## FLT4 (Vascular endothelial growth factor receptor 3) in Sus scrofa

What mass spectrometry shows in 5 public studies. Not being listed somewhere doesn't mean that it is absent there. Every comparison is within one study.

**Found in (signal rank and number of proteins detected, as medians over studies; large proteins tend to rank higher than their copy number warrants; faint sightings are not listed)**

blood plasma [no. 260 of 1000 (1 study)]
ileal contents [no. 170 of 270 (1 study)]
blood serum [no. 220 of 320 (1 study)]
granulosa cells [no. 1400 of 3100 (1 study)]

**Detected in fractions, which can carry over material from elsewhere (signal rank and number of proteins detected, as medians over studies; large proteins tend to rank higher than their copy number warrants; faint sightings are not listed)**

blood plasma, depleted of abundant proteins [no. 260 of 1100 (1 study)]